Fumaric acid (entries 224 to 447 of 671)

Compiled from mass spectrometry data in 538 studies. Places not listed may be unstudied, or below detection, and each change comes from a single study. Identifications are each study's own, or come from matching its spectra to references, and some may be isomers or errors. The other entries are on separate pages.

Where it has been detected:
natural killer cells (Homo sapiens)  1 study
IMR-90 cells (Homo sapiens)  1 study
A-498 cells (Homo sapiens)  1 study
UMRC-2 cells (Homo sapiens)  1 study
UMRC-6 cells (Homo sapiens)  1 study
A549 cells (Homo sapiens)  1 study
clear cell renal cell carcinoma (Homo sapiens)  1 study
kidney (Homo sapiens)  1 study
right atrium (Homo sapiens)  1 study
right ventricle (Homo sapiens)  1 study
cerebral cortex (Homo sapiens)  1 study
lymphoblastoid cell lines (Homo sapiens)  1 study
neural progenitor cells (Homo sapiens)  1 study
iPSC-derived forebrain neurons (Homo sapiens)  1 study
iPSC-derived forebrain excitatory neurons (Homo sapiens)  1 study
NALM-6 cells (Homo sapiens)  1 study
REH cells (Homo sapiens)  1 study
MDS-L cells (Homo sapiens)  1 study
SEM cells from CNS (Homo sapiens)  1 study
glioma stem cells (Homo sapiens)  1 study
shoot (Hordeum vulgare)  1 study
edible part (Lactuca sativa)  1 study
seed (Lens culinaris)  1 study
liver (Macaca fascicularis)  1 study
blood serum (Macaca fascicularis)  1 study
hepatic portal vein serum (Macaca fascicularis)  1 study
blood plasma (Macaca mulatta)  1 study
pupa (Megachile rotundata)  1 study
brain (Mesocricetus auratus)  1 study
cecal contents (Mesocricetus auratus)  1 study
juvenile (Metacarcinus magister)  1 study
blood plasma (Mirounga angustirostris)  1 study
cultured cells (Mortierella alpina)  1 study
colonized wood (Mucidula mucida with Fagus sylvatica)  1 study
bone marrow (Mus musculus)  1 study
lung fibroblasts (Mus musculus)  1 study
hindbrain (Mus musculus)  1 study
induced pluripotent stem cells (Mus musculus)  1 study
embryonic stem cells (Mus musculus)  1 study
feces (Mus musculus with Bacteroides acidifaciens)  1 study
feces (Mus musculus with Clostridia)  1 study
feces (Mus musculus with Escherichia coli)  1 study
NIH-3T3 cells (Mus musculus)  1 study
glioblastoma neurospheres (Mus musculus)  1 study
spinal cord (Mus musculus)  1 study
heart left ventricle (Mus musculus)  1 study
cecal contents (Mus musculus with Clostridioides difficile)  1 study
cortical astrocytes (Mus musculus)  1 study
blood serum (Mus musculus with Pseudomonas aeruginosa)  1 study
tumor interstitial fluid (Mus musculus)  1 study
kidney cortex (Mus musculus)  1 study
cecal contents (Mus musculus with Clostridium sporogenes)  1 study
feces (Mus musculus with Clostridium sporogenes)  1 study
soft tissue sarcoma (Mus musculus)  1 study
intestinal organoids (Mus musculus)  1 study
cecal contents (Mus musculus with Bacteroides thetaiotaomicron with Clostridium sporogenes with Escherichia coli)  1 study
cecal contents (Mus musculus with Bacteroides thetaiotaomicron with Clostridium sporogenes with Escherichia coli with Clostridioides difficile)  1 study
cecal contents (Mus musculus with Bacteroides thetaiotaomicron with Collinsella aerofaciens with Eubacterium rectale with Parabacteroides distasonis with Edwardsiella tarda)  1 study
cecal contents (Mus musculus with Bacteroides thetaiotaomicron with Collinsella aerofaciens with Eubacterium rectale with Parabacteroides distasonis with Edwardsiella tarda with Clostridium sporogenes)  1 study
feces (Mus musculus with Bacteroides thetaiotaomicron with Collinsella aerofaciens with Eubacterium rectale with Parabacteroides distasonis with Edwardsiella tarda)  1 study
feces (Mus musculus with Bacteroides thetaiotaomicron with Collinsella aerofaciens with Eubacterium rectale with Parabacteroides distasonis with Edwardsiella tarda with Clostridium sporogenes)  1 study
feces (Mus musculus with Anaerostipes sp.)  1 study
feces (Mus musculus with Citrobacter portucalensis)  1 study
blood plasma (Mus musculus with Plasmodium chabaudi)  1 study
podocytes (Mus musculus)  1 study
retinal pigment epithelium (Mus musculus)  1 study
CD4+ T cells (Mus musculus)  1 study
macrophages (Mus musculus)  1 study
macrophages (Mus musculus with Homo sapiens)  1 study
peritoneal macrophages (Mus musculus with Homo sapiens)  1 study
stress erythroid progenitors (Mus musculus)  1 study
red blood cells (Mus musculus)  1 study
duodenum (Mus musculus)  1 study
skeletal muscle (tibialis anterior) (Mus musculus)  1 study
skeletal muscle (upper arm) (Mus musculus)  1 study
4T1 cells (Mus musculus)  1 study
cecum (Mus musculus with Escherichia coli)  1 study
hematopoietic stem and progenitor cells (Mus musculus)  1 study
activated B cells (Mus musculus)  1 study
cecum (Mus musculus with microbial community)  1 study
intestinal epithelial cells (Mus musculus)  1 study
Fh1-/- cells (Mus musculus)  1 study
kidney epithelial cells (Mus musculus)  1 study
subcutaneous adipose tissue (Mus musculus)  1 study
cerebral cortex (Mus musculus)  1 study
mesenchymal stem cells (Mus musculus)  1 study
alveolar macrophages (Mus musculus)  1 study
tumor-associated myeloid cells (Mus musculus)  1 study
spleen and lymph node CD8+ T cells (Mus musculus)  1 study
eye organoids (Mus musculus)  1 study
cecal contents (Mus musculus with Eggerthella lenta)  1 study
large intestine contents (Mus musculus)  1 study
large intestine contents (Mus musculus with Eggerthella lenta)  1 study
small intestine contents (Mus musculus)  1 study
small intestine contents (Mus musculus with Eggerthella lenta)  1 study
dorsal vagal complex (Mus musculus)  1 study
choroid plexus (Mus musculus)  1 study
peripheral blood mononuclear cells (Mus musculus)  1 study
spleen macrophages (Mus musculus)  1 study
liver macrophages (Mus musculus)  1 study
dorsal root ganglion (Mus musculus)  1 study
cultured kidney cells (Mus musculus)  1 study
fetal brain (Mus musculus)  1 study
fetal heart (Mus musculus)  1 study
fetal liver (Mus musculus)  1 study
colon contents (Mus musculus)  1 study
HY19636 cells (Mus musculus)  1 study
MEL cells (Mus musculus)  1 study
small intestine (Mus musculus)  1 study
embryonic liver (Mus musculus)  1 study
embryonic cerebrospinal fluid (Mus musculus)  1 study
colon mucosa (Mus musculus)  1 study
extraocular muscle (Mus musculus)  1 study
CAR-T cells (Mus musculus)  1 study
CD8 CAR-T cells (Mus musculus)  1 study
peritoneal macrophages (Mus musculus with Salmonella enterica)  1 study
amygdala (Mus musculus)  1 study
feces (Mus musculus with Limosilactobacillus reuteri)  1 study
bronchoalveolar lavage fluid (Mus musculus)  1 study
articular chondrocytes (Mus musculus)  1 study
bone marrow-derived macrophages (Mus musculus with Escherichia coli)  1 study
Pfa1 cells (Mus musculus)  1 study
extensor digitorum longus muscle (Mus musculus)  1 study
lung tumor-derived cell lines (Mus musculus)  1 study
MPNST cell lines (Mus musculus)  1 study
natural killer cells (Mus musculus)  1 study
astrocytes (Mus musculus)  1 study
bone marrow-derived macrophages (Mus musculus with Mycobacterium tuberculosis)  1 study
small cell lung cancer cells (Mus musculus)  1 study
T cells (Mus musculus)  1 study
cultured cells (Mycobacterium tuberculosis)  1 study
leaf (Nicotiana tabacum)  1 study
leaf (Nicotiana tabacum with Cucumber mosaic virus)  1 study
edible part (Ocimum basilicum)  1 study
leaf (Ocimum basilicum)  1 study
skeletal muscle (Oryctolagus cuniculus)  1 study
leaf (Oryza sativa)  1 study
caryopsis (Oryza sativa)  1 study
grain (Oryza sativa)  1 study
whole plant (Oryza sativa)  1 study
endothelial cells (Ovis aries)  1 study
rumen fluid (Ovis aries)  1 study
leaf (Panicum maximum)  1 study
fruit (Phoenix dactylifera)  1 study
cultured cells (Plasmodium falciparum)  1 study
infected red blood cells (Plasmodium falciparum)  1 study
leaf (Populus tremula x Populus tremuloides)  1 study
fruit (Prunus armeniaca)  1 study
edible part (Prunus persica)  1 study
edible part (Pyrus communis)  1 study
acorn (Quercus ilex)  1 study
leaf (Quercus ilex)  1 study
root (Quercus ilex)  1 study
hypothalamus (Rattus norvegicus)  1 study
duodenum (Rattus norvegicus)  1 study
ileum (Rattus norvegicus)  1 study
amniotic fluid (Rattus norvegicus)  1 study
blood serum (Rattus norvegicus)  1 study
H9c2 cells (Rattus norvegicus)  1 study
esophageal epithelium (Rattus norvegicus)  1 study
gastrocnemius muscle (Rattus norvegicus)  1 study
kidney (Rattus norvegicus)  1 study
lung (Rattus norvegicus)  1 study
brown adipose tissue (Rattus norvegicus)  1 study
white adipose tissue (Rattus norvegicus)  1 study
right atrium (Rattus norvegicus)  1 study
bone mesenchymal stem cells (Rattus norvegicus)  1 study
adult female worms (Schistosoma mansoni)  1 study
cultured cells (Sinorhizobium meliloti)  1 study
ovary (Solanum lycopersicum)  1 study
seed (Solanum lycopersicum with Solanum pimpinellifolium)  1 study
edible part (Solanum tuberosum)  1 study
blood plasma (Sorex araneus)  1 study
edible part (Spinacia oleracea)  1 study
cultured cells (Streptococcus gordonii)  1 study
cultured cells (Streptococcus oralis)  1 study
feces (Sus scrofa)  1 study
feces (Sus scrofa with Escherichia coli)  1 study
liver (Sus scrofa)  1 study
blood plasma (Sus scrofa)  1 study
cultured cells (Symbiodinium microadriaticum)  1 study
blood plasma (Tamiasciurus hudsonicus)  1 study
root (Thesium chinense)  1 study
haustorium (Thesium chinense)  1 study
cultured cells (Toxoplasma gondii)  1 study
tachyzoites (Toxoplasma gondii)  1 study
seed (Vigna unguiculata)  1 study
endosperm (Zea mays)  1 study
shoot (Zea mays)  1 study
edible part (Zea mays)  1 study
leaf (Zea mays)  1 study
kernel (Zea mays)  1 study
gut (microbial community with Mus musculus)  1 study
small intestine contents (microbial community with Mus musculus)  1 study
dental plaque (microbial community with Homo sapiens)  1 study
sea ice (microbial community)  1 study
feces (microbial community with Canis lupus familiaris)  1 study
feces (microbial community with Mus musculus)  1 study
cultured cells (microbial community)  1 study

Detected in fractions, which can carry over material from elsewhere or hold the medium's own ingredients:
cultured cells, culture medium (Escherichia coli)  2 studies
culture medium (Homo sapiens)  2 studies
HL-1 cells, culture medium (Mus musculus)  2 studies
culture medium (Mus musculus)  2 studies
cultured cells, culture medium (Acinetobacter johnsonii)  1 study
cultured cells, culture medium (Acinetobacter radioresistens)  1 study
leaf, apoplastic fluid (Arabidopsis thaliana)  1 study
cultured cells, culture medium (Bacteroides caecimuris)  1 study
cultured cells, culture medium (Blautia coccoides)  1 study
cultured cells, culture medium (Clostridium innocuum)  1 study
cultured cells, culture medium (Flavonifractor plautii)  1 study
LNCaP cells, culture medium (Homo sapiens)  1 study
breast milk, fat fraction (Homo sapiens)  1 study
breast milk, skim fraction (Homo sapiens)  1 study
DIPG cells, culture medium (Homo sapiens)  1 study
cardiac fibroblasts, culture medium (Homo sapiens)  1 study
BT-474 cells, culture medium (Homo sapiens)  1 study
CAR-T cells, culture medium (Homo sapiens)  1 study
erythrocyte culture medium, culture medium (Homo sapiens)  1 study
erythrocyte culture medium, culture medium (Homo sapiens with Babesia divergens)  1 study
lymphoblastoid cell lines, culture medium (Homo sapiens)  1 study
cultured cells, culture medium (Muribaculum intestinale)  1 study
skeletal muscle, mitochondrial matrix (Mus musculus)  1 study
skeletal muscle, extramitochondrial buffer (Mus musculus)  1 study
skeletal muscle, mitochondria (Mus musculus)  1 study